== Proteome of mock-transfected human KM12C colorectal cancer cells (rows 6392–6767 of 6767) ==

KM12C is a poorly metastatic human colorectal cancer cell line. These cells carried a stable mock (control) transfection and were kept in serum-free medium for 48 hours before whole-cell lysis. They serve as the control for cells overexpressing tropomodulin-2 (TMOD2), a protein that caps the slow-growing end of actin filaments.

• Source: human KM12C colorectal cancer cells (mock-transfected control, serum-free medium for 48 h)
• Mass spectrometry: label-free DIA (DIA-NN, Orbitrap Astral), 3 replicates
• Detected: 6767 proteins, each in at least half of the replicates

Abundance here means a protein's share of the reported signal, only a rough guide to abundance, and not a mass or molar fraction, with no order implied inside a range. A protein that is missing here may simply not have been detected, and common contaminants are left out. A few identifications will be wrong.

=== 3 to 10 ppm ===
• A1BG, Alpha-1B-glycoprotein
• ABHD4, (Lyso)-N-acylphosphatidylethanolamine lipase
• ADAT3, Probable inactive tRNA-specific adenosine deaminase-like protein 3
• ADSS1, Adenylosuccinate synthetase isozyme 1
• AKT1, RAC-alpha serine/threonine-protein kinase
• ALG14, UDP-N-acetylglucosamine transferase subunit ALG14
• ALKBH8, tRNA (carboxymethyluridine(34)-5-O)-methyltransferase ALKBH8
• ASB9, Ankyrin repeat and SOCS box protein 9
• ASTE1, Single-strand DNA endonuclease ASTE1
• ATG14, Beclin 1-associated autophagy-related key regulator
• ATG4A, Cysteine protease ATG4A
• ATG4C, Cysteine protease ATG4C
• ATL1, Atlastin-1
• ATN1, Atrophin-1
• BCL2L14, Apoptosis facilitator Bcl-2-like protein 14
• BSCL2, Seipin
• C15orf39, Uncharacterized protein C15orf39
• C18orf21, UPF0711 protein C18orf21
• CBX6, Chromobox protein homolog 6
• CCDC77, Coiled-coil domain-containing protein 77
• CCND1, G1/S-specific cyclin-D1
• CDC42EP3, Cdc42 effector protein 3
• CDX1, Homeobox protein CDX-1
• CENPQ, Centromere protein Q
• CEP44, Centrosomal protein of 44 kDa
• CHD9, Chromodomain-helicase-DNA-binding protein 9
• CLK1, Dual specificity protein kinase CLK1
• COQ8B, Atypical kinase COQ8B, mitochondrial
• CTDSPL, CTD small phosphatase-like protein
• DCAF10, DDB1- and CUL4-associated factor 10
• DNA2, DNA replication ATP-dependent helicase/nuclease DNA2
• DNAJC14, DnaJ homolog subfamily C member 14
• DOK1, Docking protein 1
• ECM1, Extracellular matrix protein 1
• EFCAB14, EF-hand calcium-binding domain-containing protein 14
• ENPP1, Ectonucleotide pyrophosphatase/phosphodiesterase family member 1
• EPHA4, Ephrin type-A receptor 4
• FBXW11, F-box/WD repeat-containing protein 11
• FGF2, Fibroblast growth factor 2
• FKBP7, Peptidyl-prolyl cis-trans isomerase FKBP7
• FNTB, Protein farnesyltransferase subunit beta
• GANC, Neutral alpha-glucosidase C
• GET1, Guided entry of tail-anchored proteins factor 1
• GFOD2, Glucose-fructose oxidoreductase domain-containing protein 2
• GNA12, Guanine nucleotide-binding protein subunit alpha-12
• GPBP1L1, Vasculin-like protein 1
• GSPT2, Eukaryotic peptide chain release factor GTP-binding subunit ERF3B
• HMG20B, SWI/SNF-related matrix-associated actin-dependent regulator of chromatin subfamily E member 1-related
• HRH1, Histamine H1 receptor
• IDUA, Alpha-L-iduronidase
• ITGA1, Integrin alpha-1
• KIF18A, Kinesin-like protein KIF18A
• KLC3, Kinesin light chain 3
• KLF16, Krueppel-like factor 16
• KLHL7, Kelch-like protein 7
• LATS1, Serine/threonine-protein kinase LATS1
• LGALS7, Galectin-7
• MAP3K1, Mitogen-activated protein kinase kinase kinase 1
• MAP3K21, Mitogen-activated protein kinase kinase kinase 21
• MAPK12, Mitogen-activated protein kinase 12
• MARVELD2, MARVEL domain-containing protein 2
• MCM8, DNA helicase MCM8
• METAP1D, Methionine aminopeptidase 1D, mitochondrial
• METTL8, tRNA N(3)-cytidine methyltransferase METTL8, mitochondrial
• MFGE8, Lactadherin
• MMADHC, Cobalamin trafficking protein CblD
• MNX1, Motor neuron and pancreas homeobox protein 1
• MTSS2, Protein MTSS 2
• NAGPA, N-acetylglucosamine-1-phosphodiester alpha-N-acetylglucosaminidase
• NAPB, Beta-soluble NSF attachment protein
• NCOA6, Nuclear receptor coactivator 6
• NFKBIL1, NF-kappa-B inhibitor-like protein 1
• NHS, Actin remodeling regulator NHS
• NR2C2, Nuclear receptor subfamily 2 group C member 2
• NUBP1, Cytosolic Fe-S cluster assembly factor NUBP1
• OAS2, 2'-5'-oligoadenylate synthase 2
• OASL, 2'-5'-oligoadenylate synthase-like protein
• P3H3, Prolyl 3-hydroxylase 3
• PASK, PAS domain-containing serine/threonine-protein kinase
• PDP2, [Pyruvate dehydrogenase [acetyl-transferring]]-phosphatase 2, mitochondrial
• PLCG2, 1-phosphatidylinositol 4,5-bisphosphate phosphodiesterase gamma-2
• PNPLA2, Patatin-like phospholipase domain-containing protein 2
• PPP1R12B, Protein phosphatase 1 regulatory subunit 12B
• PPP1R16A, Protein phosphatase 1 regulatory subunit 16A
• PPP1R18, Phostensin
• PRMT6, Protein arginine N-methyltransferase 6
• PSEN2, Presenilin-2
• PTOV1, Prostate tumor-overexpressed gene 1 protein
• R3HCC1L, Coiled-coil domain-containing protein R3HCC1L
• RADX, RPA-related protein RADX
• RANBP6, Ran-binding protein 6
• RBSN, Rabenosyn-5
• RCCD1, RCC1 domain-containing protein 1
• RECQL4, ATP-dependent DNA helicase Q4
• RIPK4, Receptor-interacting serine/threonine-protein kinase 4
• SDC4, Syndecan-4
• SENP6, Sentrin-specific protease 6
• SESN2, Sestrin-2
• SGK3, Serine/threonine-protein kinase Sgk3
• SIMC1, SUMO-interacting motif-containing protein 1
• SKA2, Spindle and kinetochore-associated protein 2
• SKA3, Spindle and kinetochore-associated protein 3
• SLC44A2, Choline transporter-like protein 2
• SMURF1, E3 ubiquitin-protein ligase SMURF1
• SNRNP48, U11/U12 small nuclear ribonucleoprotein 48 kDa protein
• SPC24, Kinetochore protein Spc24
• STAU2, Double-stranded RNA-binding protein Staufen homolog 2
• STXBP4, Syntaxin-binding protein 4
• SUPT7L, STAGA complex 65 subunit gamma
• TAB2, TGF-beta-activated kinase 1 and MAP3K7-binding protein 2
• TADA2A, Transcriptional adapter 2-alpha
• TBC1D8, TBC1 domain family member 8
• TLR3, Toll-like receptor 3
• TMC7, Transmembrane channel-like protein 7
• TRIM38, E3 ubiquitin-protein ligase TRIM38
• TRMT2B, tRNA (uracil-5-)-methyltransferase homolog B
• TVP23B, Golgi apparatus membrane protein TVP23 homolog B
• UBE3D, E3 ubiquitin-protein ligase E3D
• UBQLN1, Ubiquilin-1
• UGCG, Ceramide glucosyltransferase
• WDTC1, WD and tetratricopeptide repeats protein 1
• WWP1, NEDD4-like E3 ubiquitin-protein ligase WWP1
• XYLT2, Xylosyltransferase 2
• YJU2B, Probable splicing factor YJU2B
• ZC3H10, Zinc finger CCCH domain-containing protein 10
• ZNF100, Zinc finger protein 100
• ZNF8, Zinc finger protein 8
• ZNF814, Zinc finger protein 814
• ZZZ3, ZZ-type zinc finger-containing protein 3

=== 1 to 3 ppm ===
• ABCA3, Phospholipid-transporting ATPase ABCA3
• ABCD4, Lysosomal cobalamin transporter ABCD4
• ABL1, Tyrosine-protein kinase ABL1
• ABTB2, Ankyrin repeat and BTB/POZ domain-containing protein 2
• ADCK1, AarF domain-containing protein kinase 1
• AKAP11, A-kinase anchor protein 11
• AKR1B10, Aldo-keto reductase family 1 member B10
• ALKBH3, Alpha-ketoglutarate-dependent dioxygenase alkB homolog 3
• AMMECR1, Nuclear protein AMMECR1
• AMMECR1L, AMMECR1-like protein
• AMOTL2, Angiomotin-like protein 2
• APOBEC3B, DNA dC->dU-editing enzyme APOBEC-3B
• ARHGEF3, Rho guanine nucleotide exchange factor 3
• ARMCX3, Armadillo repeat-containing X-linked protein 3
• ARSB, Arylsulfatase B
• ASB1, Ankyrin repeat and SOCS box protein 1
• ASPHD1, Aspartate beta-hydroxylase domain-containing protein 1
• ASRGL1, Isoaspartyl peptidase/L-asparaginase
• AZI2, 5-azacytidine-induced protein 2
• BCAR3, Breast cancer anti-estrogen resistance protein 3
• BFSP1, Filensin
• BTN3A3, Butyrophilin subfamily 3 member A3
• C6orf132, Uncharacterized protein C6orf132
• C8orf76, Uncharacterized protein C8orf76
• CACUL1, CDK2-associated and cullin domain-containing protein 1
• CAMK4, Calcium/calmodulin-dependent protein kinase type IV
• CAPN15, Calpain-15
• CCDC71L, Coiled-coil domain-containing protein 71L
• CCN1, CCN family member 1
• CCNF, Cyclin-F
• CDC25C, M-phase inducer phosphatase 3
• CDK19, Cyclin-dependent kinase 19
• CDKAL1, Threonylcarbamoyladenosine tRNA methylthiotransferase
• CDT1, DNA replication factor Cdt1
• CDYL, Chromodomain Y-like protein
• CEP192, Centrosomal protein of 192 kDa
• CES2, Cocaine esterase
• CIC, Protein capicua homolog
• CKAP2L, Cytoskeleton-associated protein 2-like
• CLASRP, CLK4-associating serine/arginine rich protein
• CLEC3B, Tetranectin
• COMMD5, COMM domain-containing protein 5
• CPEB4, Cytoplasmic polyadenylation element-binding protein 4
• CPNE2, Copine-2
• CTIF, CBP80/20-dependent translation initiation factor
• CYLD, Ubiquitin carboxyl-terminal hydrolase CYLD
• CYTH3, Cytohesin-3
• DGKH, Diacylglycerol kinase eta
• DGKQ, Diacylglycerol kinase theta
• DHX32, Putative pre-mRNA-splicing factor ATP-dependent RNA helicase DHX32
• DMTN, Dematin
• DNAAF2, Protein kintoun
• DNAJC6, Auxilin
• EDEM2, ER degradation-enhancing alpha-mannosidase-like protein 2
• ENKD1, Enkurin domain-containing protein 1
• ENPP5, Ectonucleotide pyrophosphatase/phosphodiesterase family member 5
• ENTR1, Endosome-associated-trafficking regulator 1
• EPC2, Enhancer of polycomb homolog 2
• EPS8L1, Epidermal growth factor receptor kinase substrate 8-like protein 1
• EXTL3, Exostosin-like 3
• FAM234B, Protein FAM234B
• FAM8A1, Protein FAM8A1
• FASTKD3, FAST kinase domain-containing protein 3, mitochondrial
• FBXL3, F-box/LRR-repeat protein 3
• FBXO11, F-box only protein 11
• FBXO5, F-box only protein 5
• FBXO9, F-box only protein 9
• FGFR1OP2, FGFR1 oncogene partner 2
• FKRP, Ribitol 5-phosphate transferase FKRP
• FOXJ2, Forkhead box protein J2
• FOXO3, Forkhead box protein O3
• FUT11, GDP-fucose protein O-fucosyltransferase 4
• FZD7, Frizzled-7
• GAB2, GRB2-associated-binding protein 2
• GALNT11, Polypeptide N-acetylgalactosaminyltransferase 11
• GAS2L3, GAS2-like protein 3
• GATC, Glutamyl-tRNA(Gln) amidotransferase subunit C, mitochondrial
• GCFC2, Intron Large complex component GCFC2
• GEMIN8, Gem-associated protein 8
• GPSM2, G-protein-signaling modulator 2
• GSE1, Genetic suppressor element 1
• GTF2IRD1, General transcription factor II-I repeat domain-containing protein 1
• HAUS3, HAUS augmin-like complex subunit 3
• HEXIM2, Protein HEXIM2
• HGFAC, Hepatocyte growth factor activator serine protease
• HKDC1, Hexokinase HKDC1
• HMOX1, Heme oxygenase 1
• HPS4, BLOC-3 complex member HPS4
• HSPBAP1, HSPB1-associated protein 1
• HYCC2, Hyccin 2
• ICE2, Little elongation complex subunit 2
• IFRD1, Interferon-related developmental regulator 1
• IFT172, Intraflagellar transport protein 172 homolog
• IFT46, Intraflagellar transport protein 46 homolog
• INPP4A, Inositol polyphosphate-4-phosphatase type I A
• INPP4B, Inositol polyphosphate 4-phosphatase type II
• KANSL2, KAT8 regulatory NSL complex subunit 2
• KBTBD2, Kelch repeat and BTB domain-containing protein 2
• KLHDC2, Kelch domain-containing protein 2
• KLHL20, Kelch-like protein 20
• KLHL22, Kelch-like protein 22
• KLHL8, Kelch-like protein 8
• LAMB2, Laminin subunit beta-2
• LCMT2, tRNA wybutosine-synthesizing protein 4
• LIPE, Hormone-sensitive lipase
• LPXN, Leupaxin
• LRRC14, Leucine-rich repeat-containing protein 14
• LTBR, Tumor necrosis factor receptor superfamily member 3
• MAP3K5, Mitogen-activated protein kinase kinase kinase 5
• MAST3, Microtubule-associated serine/threonine-protein kinase 3
• MBD4, Methyl-CpG-binding domain protein 4
• MCRIP1, Mapk-regulated corepressor-interacting protein 1
• MED13L, Mediator of RNA polymerase II transcription subunit 13-like
• MED15, Mediator of RNA polymerase II transcription subunit 15
• METTL21A, Protein N-lysine methyltransferase METTL21A
• MIER3, Mesoderm induction early response protein 3
• MND1, Meiotic nuclear division protein 1 homolog
• MOCOS, Molybdenum cofactor sulfurase
• MON1A, Vacuolar fusion protein MON1 homolog A
• MOSPD1, Motile sperm domain-containing protein 1
• MTMR4, Phosphatidylinositol-3,5-bisphosphate 3-phosphatase MTMR4
• MUS81, Structure-specific endonuclease subunit MUS81
• MVB12B, Multivesicular body subunit 12B
• MYBL2, Myb-related protein B
• MYZAP, Myocardial zonula adherens protein
• NAV1, Neuron navigator 1
• NBR1, Next to BRCA1 gene 1 protein
• NCOA1, Nuclear receptor coactivator 1
• NDFIP2, NEDD4 family-interacting protein 2
• NECTIN1, Nectin-1
• NEU3, Sialidase-3
• NF1, Neurofibromin
• NFATC3, Nuclear factor of activated T-cells, cytoplasmic 3
• NFKBIE, NF-kappa-B inhibitor epsilon
• NFYC, Nuclear transcription factor Y subunit gamma
• NUDT18, 8-oxo-dGDP phosphatase NUDT18
• OPHN1, Oligophrenin-1
• OTUD3, OTU domain-containing protein 3
• PANX1, Pannexin-1
• PBX2, Pre-B-cell leukemia transcription factor 2
• PCGF1, Polycomb group RING finger protein 1
• PCMTD2, Protein-L-isoaspartate O-methyltransferase domain-containing protein 2
• PDK2, [Pyruvate dehydrogenase (acetyl-transferring)] kinase isozyme 2, mitochondrial
• PEX13, Peroxisomal membrane protein PEX13
• PIK3R2, Phosphatidylinositol 3-kinase regulatory subunit beta
• PITPNM1, Membrane-associated phosphatidylinositol transfer protein 1
• PLEKHB2, Pleckstrin homology domain-containing family B member 2
• PLEKHO2, Pleckstrin homology domain-containing family O member 2
• PMS1, PMS1 protein homolog 1
• PON3, Serum paraoxonase/lactonase 3
• PPM1F, Protein phosphatase 1F
• PPP1R14B, Protein phosphatase 1 regulatory subunit 14B
• RAB3D, Ras-related protein Rab-3D
• RAD54L2, Helicase ARIP4
• RAD9A, Cell cycle checkpoint control protein RAD9A
• RCN3, Reticulocalbin-3
• RELB, Transcription factor RelB
• REXO1, RNA exonuclease 1 homolog
• RFWD3, E3 ubiquitin-protein ligase RFWD3
• RGS3, Regulator of G-protein signaling 3
• RNASEH2C, Ribonuclease H2 subunit C
• RNF10, E3 ubiquitin-protein ligase RNF10
• RNF216, E3 ubiquitin-protein ligase RNF216
• RYBP, RING1 and YY1-binding protein
• SAMD4A, Protein Smaug homolog 1
• SBF2, Myotubularin-related protein 13
• SDCCAG8, Serologically defined colon cancer antigen 8
• SEMA3A, Semaphorin-3A
• SENP5, Sentrin-specific protease 5
• SERAC1, Protein SERAC1
• SGTB, Small glutamine-rich tetratricopeptide repeat-containing protein beta
• SHPRH, E3 ubiquitin-protein ligase SHPRH
• SHQ1, Protein SHQ1 homolog
• SLC22A3, Solute carrier family 22 member 3
• SLC23A2, Solute carrier family 23 member 2
• SLC25A38, Mitochondrial glycine transporter
• SLC38A10, Solute carrier family 38 member 10
• SLC38A9, Neutral amino acid transporter 9
• SLC6A8, Sodium- and chloride-dependent creatine transporter 1
• SLC7A2, Cationic amino acid transporter 2
• SMURF2, E3 ubiquitin-protein ligase SMURF2
• SNAP47, Synaptosomal-associated protein 47
• SNAPC3, snRNA-activating protein complex subunit 3
• SNAPC4, snRNA-activating protein complex subunit 4
• SPINDOC, Spindlin interactor and repressor of chromatin-binding protein
• SPIRE2, Protein spire homolog 2
• SREBF1, Sterol regulatory element-binding protein 1
• SREBF2, Sterol regulatory element-binding protein 2
• STEAP1, STEAP1 protein
• STK35, Serine/threonine-protein kinase 35
• STON2, Stonin-2
• STYX, Serine/threonine/tyrosine-interacting protein
• SYT1, Synaptotagmin-1
• TBC1D22B, TBC1 domain family member 22B
• TDRD3, Tudor domain-containing protein 3
• TENM3, Teneurin-3
• TENT4A, Terminal nucleotidyltransferase 4A
• TEP1, Telomerase protein component 1
• TGFBR3, Transforming growth factor beta receptor type 3
• TNK2, Activated CDC42 kinase 1
• TNRC18, Trinucleotide repeat-containing gene 18 protein
• TOPORS, E3 ubiquitin-protein ligase Topors
• TPCN1, Two pore channel protein 1
• TRIM7, E3 ubiquitin-protein ligase TRIM7
• TRPC4AP, Short transient receptor potential channel 4-associated protein
• TSR2, Pre-rRNA-processing protein TSR2 homolog
• TSTD2, Thiosulfate sulfurtransferase/rhodanese-like domain-containing protein 2
• TTC14, Tetratricopeptide repeat protein 14
• TTC7A, Tetratricopeptide repeat protein 7A
• TTPA, Alpha-tocopherol transfer protein
• TUBB4A, Tubulin beta-4A chain
• TUBB6, Tubulin beta-6 chain
• TYK2, Non-receptor tyrosine-protein kinase TYK2
• UBAP1, Ubiquitin-associated protein 1
• USP37, Ubiquitin carboxyl-terminal hydrolase 37
• VMP1, Vacuole membrane protein 1
• VPS54, Vacuolar protein sorting-associated protein 54
• WDR19, WD repeat-containing protein 19
• WDR24, GATOR2 complex protein WDR24
• WDR53, WD repeat-containing protein 53
• WDR54, WD repeat-containing protein 54
• WDR7, WD repeat-containing protein 7
• ZBTB9, Zinc finger and BTB domain-containing protein 9
• ZC3H8, Zinc finger CCCH domain-containing protein 8
• ZC3HAV1L, Zinc finger CCCH-type antiviral protein 1-like
• ZDHHC14, Palmitoyltransferase ZDHHC14
• ZDHHC9, Palmitoyltransferase ZDHHC9
• ZFYVE9, Zinc finger FYVE domain-containing protein 9
• ZNF131, Zinc finger protein 131
• ZNF317, Zinc finger protein 317
• ZNF384, Zinc finger protein 384
• ZNF451, E3 SUMO-protein ligase ZNF451
• ZNF654, Zinc finger protein 654
• ZNF689, Zinc finger protein 689
• ZNF770, Zinc finger protein 770
• ZRSR2, U2 small nuclear ribonucleoprotein auxiliary factor 35 kDa subunit-related protein 2
• ZSCAN25, Zinc finger and SCAN domain-containing protein 25

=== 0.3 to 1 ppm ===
• CKS2, Cyclin-dependent kinases regulatory subunit 2
• FMNL3, Formin-like protein 3
• HGD, Homogentisate 1,2-dioxygenase
• HOXC10, Homeobox protein Hox-C10
• MSANTD7, Myb/SANT-like DNA-binding domain-containing protein 7
• PHPT1, 14 kDa phosphohistidine phosphatase
• PYCARD, Apoptosis-associated speck-like protein containing a CARD
• RGS14, Regulator of G-protein signaling 14
• RTKN2, Rhotekin-2
• UPF3A, Regulator of nonsense transcripts 3A